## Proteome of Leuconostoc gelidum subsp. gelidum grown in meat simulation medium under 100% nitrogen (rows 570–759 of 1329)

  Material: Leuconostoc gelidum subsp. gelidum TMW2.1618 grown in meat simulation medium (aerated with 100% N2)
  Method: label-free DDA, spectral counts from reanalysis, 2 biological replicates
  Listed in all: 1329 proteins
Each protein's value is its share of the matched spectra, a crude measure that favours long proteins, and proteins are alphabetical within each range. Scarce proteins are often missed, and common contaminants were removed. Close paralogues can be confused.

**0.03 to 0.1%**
LysR family transcriptional regulator (A0A9Q3SX79); Cell division regulator GpsB (A0A9Q3SY67); MucBP domain-containing protein (A0A9Q3XSS5); Ornithine carbamoyltransferase (argF); Argininosuccinate synthase (argG); Argininosuccinate lyase (argH); Shikimate dehydrogenase (NADP(+)) (aroE); 3-deoxy-7-phosphoheptulonate synthase (aroF); Shikimate kinase (aroK); Aspartate-semialdehyde dehydrogenase (asd); Transcriptional regulator (C122C_0076); 2-deoxy-D-gluconate 3-dehydrogenase (C122C_0078); Integrase/recombinase plasmid associated, putative (C122C_0165); DUF2892 domain-containing protein (C122C_0205); Class Ib ribonucleoside-diphosphate reductase assembly flavoprotein NrdI (C122C_0211); ADP-ribose pyrophosphatase (C122C_0347); 5'(3')-deoxyribonucleotidase (C122C_0430); Extracellular solute-binding protein (C122C_0553); DoxX family protein (C122C_0622).
Polyketide cyclase (C122C_0636); Pseudouridine synthase (C122C_0678); Aminoacyltransferase FemA (C122C_0760); Glucose-inhibited division protein B (C122C_0772); DNA-binding response regulator, OmpR family (C122C_0779); Metallophosphoesterase (C122C_0878); COG1399 protein in cluster with ribosomal protein L32p, Firmicutes subfamily (C122C_0995); histidine kinase (C122C_0997); Glycosyltransferase (C122C_1025); Kinase (C122C_1044); GntR family transcriptional regulator (C122C_1045); Trk system potassium uptake protein TrkA (C122C_1055); Ribose operon repressor (C122C_1143); ABC transporter permease (C122C_1153); Molecular chaperone (C122C_1273); VIT family protein (C122C_1393); DUF2207 domain-containing protein (C122C_1398); Lipoprotein (C122C_1402); Acetylornithine deacetylase/Succinyl-diaminopimelate desuccinylase and related deacylases (C122C_1403).
Transport protein (C122C_1491); FIG009688: Thioredoxin (C122C_1497); Acyl-ACP thioesterase (C122C_1508); DUF2785 domain-containing protein (C122C_1535); PTS system, trehalose-specific IIB component / PTS system, trehalose-specific IIC component (C122C_1553); Uncharacterized protein (C122C_1563); Serine protease, DegP/HtrA, do-like (C122C_1567); Cys-tRNA(Pro)/Cys-tRNA(Cys) deacylase (C122C_1578); Single-stranded DNA-binding protein (C122C_1584); dUTP diphosphatase (C122C_1599); Aspartate ammonia-lyase (C122C_1605); Fructose-bisphosphate aldolase class II (C122C_1610); Transcriptional repressor of arabinoside utilization operon, GntR family (C122C_1612); ABC transporter, ATP-binding/permease protein (C122C_1644); Xylose-responsive transcription regulator, ROK family (C122C_1694); Uncharacterized protein (C122C_1769); Zinc metalloprotease (C122C_1806); ABC-type polar amino acid transport system, ATPase component (C122C_1854); Type I restriction endonuclease subunit R (C122C_1857).
DNA polymerase III polC-type (C122C_1928); UPF0297 protein C122C_1958 (C122C_1958); Xaa-Pro dipeptidyl-peptidase (C122C_1982); Carbamoyl phosphate synthase small chain (carA); CCA-adding enzyme (cca); Diadenylate cyclase (cdaA); ATP-dependent Clp protease proteolytic subunit (clpP); Coenzyme A biosynthesis bifunctional protein CoaBC (coaBC); Phosphopantetheine adenylyltransferase (coaD); Thiol reductant ABC exporter subunit CydC (cydC); 2,3,4,5-tetrahydropyridine-2,6-dicarboxylate N-acetyltransferase (dapD); D-alanyl carrier protein (dltC); Protein DltD (dltD); 3-hydroxyacyl-[acyl-carrier-protein] dehydratase FabZ (fabZ); Bifunctional protein FolD (folD); Galactokinase (galK); Glutamine--fructose-6-phosphate aminotransferase [isomerizing] (glmS); Guanylate kinase (gmk); Histidinol-phosphatase (hisJ).
YbhB/YbcL family Raf kinase inhibitor-like protein (KII88_00205); ATP-binding cassette domain-containing protein (KII88_00350); Alpha-glucosidase (KII88_00375); Bifunctional metallophosphatase/5'-nucleotidase (KII88_00595); NADH-dependent flavin oxidoreductase (KII88_00610); Malonyl CoA-acyl carrier protein transacylase (KII88_02125); LacI family DNA-binding transcriptional regulator (KII88_02210); Uncharacterized protein (KII88_02270); DUF1129 domain-containing protein (KII88_02665); protein acetyllysine N-acetyltransferase (KII88_02725); Cof-type HAD-IIB family hydrolase (KII88_03055); 6-phospho-beta-glucosidase (KII88_03065); BglG family transcription antiterminator (KII88_03075); Amino acid ABC transporter ATP-binding protein (KII88_03190); D-3-phosphoglycerate dehydrogenase (KII88_03670); DUF4044 domain-containing protein (KII88_03825); Site-specific DNA-methyltransferase (adenine-specific) (KII88_03935); IMP dehydrogenase (KII88_04455); Polysaccharide biosynthesis protein (KII88_04485).
Zinc ABC transporter substrate-binding protein (KII88_05025); Putative hemin transport system permease protein HrtB (KII88_06095); Alpha/beta hydrolase (KII88_06180); pyridoxal kinase (KII88_06275); RNA-binding transcriptional accessory protein (KII88_06295); Energy-coupling factor transporter ATPase (KII88_06455); Glycosyltransferase (KII88_06705); Polyprenyl synthetase family protein (KII88_06935); Amino acid permease (KII88_07015); MurR/RpiR family transcriptional regulator (KII88_07035); Sugar kinase (KII88_07145); Uncharacterized protein (KII88_07275); RsmF rRNA methyltransferase first C-terminal domain-containing protein (KII88_07430); Cysteine desulfurase (KII88_07440); GNAT family N-acetyltransferase (KII88_07515); Glycoside hydrolase family 65 protein (KII88_07535); Homoserine dehydrogenase (KII88_07865); GntR family transcriptional regulator (KII88_08425); Cof-type HAD-IIB family hydrolase (KII88_08440).
Class I SAM-dependent methyltransferase (KII88_08730); Nitroreductase family protein (KII88_08995); Flavodoxin (KII88_09075); Winged helix-turn-helix transcriptional regulator (KII88_09475); HAD-IIB family hydrolase (KIJ07_00760); Beta-glucoside-specific PTS transporter subunit IIABC (KIJ07_00775); YdhG-like domain-containing protein (KIJ07_01085); GntR family transcriptional regulator (KIJ07_03270); DUF1456 family protein (KIJ07_03415); Glucokinase (KIJ07_04135); DUF4479 and tRNA-binding domain-containing protein (KIJ07_04195); Uncharacterized protein (KIJ07_04465); Transcriptional regulator (KIJ07_04630); Phosphoglycerate dehydrogenase (KIJ07_06410); Uncharacterized protein (KIJ12_00200); YueI family protein (KIJ12_00490); Nitroreductase family protein (KIJ12_00810); Nicotinamide phosphoribosyltransferase (KIJ12_02115); AAA family ATPase (KIJ12_02495).
HD domain-containing protein (KIJ12_02500); YutD family protein (KIJ12_02595); Nucleoside hydrolase (KIJ12_03820); Stress response regulator gls24 homolog (KIJ12_05060); ABC transporter permease (KIJ12_05435); Metal-dependent carboxypeptidase (KIJ12_07860); DUF697 domain-containing protein (KIJ12_07880); RsmF rRNA methyltransferase first C-terminal domain-containing protein (KIJ12_08070); Cell division protein (KIJ12_08510); YslB family protein (KIJ12_08885); Phosphate-binding protein (KIJ12_09015); Amino acid ABC transporter substrate-binding protein (KIJ12_09065); Probable potassium transport system protein Kup (kup); Dihydrolipoyl dehydrogenase (lpdA); S-ribosylhomocysteine lyase (luxS); Methionine aminopeptidase (map); 2-succinyl-5-enolpyruvyl-6-hydroxy-3-cyclohexene-1-carboxylate synthase (menD); 2-succinylbenzoate--CoA ligase (menE); Homocysteine S-methyltransferase (mmuM).
Bifunctional lysylphosphatidylglycerol flippase/synthetase MprF (mprF); Large-conductance mechanosensitive channel (mscL); Peptide methionine sulfoxide reductase MsrB (msrB); UDP-N-acetylmuramoyl-tripeptide--D-alanyl-D-alanine ligase (murF); Formamidopyrimidine-DNA glycosylase (mutM); Mevalonate kinase (mvk); N-acetylglucosamine-6-phosphate deacetylase (nagA); Glucosamine-6-phosphate deaminase (nagB); ADP-dependent (S)-NAD(P)H-hydrate dehydratase (nnrD); Ribonucleoside-diphosphate reductase subunit beta (nrdF); Tagatose-6-phosphate kinase (pfkB); Nicotinate phosphoribosyltransferase (pncB); Pyrroline-5-carboxylate reductase (proC); Peptidyl-tRNA hydrolase (pth); Dihydroorotase (pyrC); DNA helicase RecQ (recQ); dTDP-4-dehydrorhamnose reductase (rfbD); Riboflavin biosynthesis protein (ribF); Ribonucleoside hydrolase RihC (rihC).
Ribosome maturation factor RimP (rimP); Ribonuclease HIII (rnhC); Large ribosomal subunit protein uL24 (rplX); Probable DNA-directed RNA polymerase subunit delta (rpoE); DNA-directed RNA polymerase subunit omega (rpoZ); Ribosomal silencing factor RsfS (rsfS); Small ribosomal subunit biogenesis GTPase RsgA (rsgA); Ribosomal RNA small subunit methyltransferase G (rsmG); Ribosomal RNA small subunit methyltransferase I (rsmI); Protein translocase subunit SecY (secY); Thymidine kinase (tdk); tRNA (guanine-N(1)-)-methyltransferase (trmD); tRNA pseudouridine synthase B (truB); Thioredoxin reductase (trxB); tRNA N6-adenosine threonylcarbamoyltransferase (tsaD); tRNA threonylcarbamoyladenosine biosynthesis protein TsaE (tsaE); Demethylmenaquinone methyltransferase (ubiE); Probable GTP-binding protein EngB (yihA); bis(5'-nucleosyl)-tetraphosphatase (symmetrical) (yqeK).